SLX1A (Structure-specific endonuclease subunit SLX1), Homo sapiens [Q9BQ83]

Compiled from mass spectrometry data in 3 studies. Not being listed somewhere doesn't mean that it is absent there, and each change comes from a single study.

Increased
- human IMR90 lung fibroblasts | 8 uM Bortezomib (4 h) vs untreated, proliferative cells | 2.5x (n=4)
- human IMR90 lung fibroblasts | 8 uM Bortezomib (4 h) vs untreated, senescent cells | quantified only in Senescent + Bortezomib (n=4)

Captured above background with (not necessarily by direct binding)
- anti-HA pull-downs from human cultured cells arrested in mitosis with nocodazole and treated with BI-2536 | PLK1-3HA pull-down vs control pull-down | 16x (n=6)
- anti-IGF2BP3 or control IgG immunoprecipitates from human HCT116 cells | anti-IGF2BP3 pull-down with RNase wash vs control IgG, DMSO vehicle | quantified only in IGF2BP3 DMSO RNase (n=3)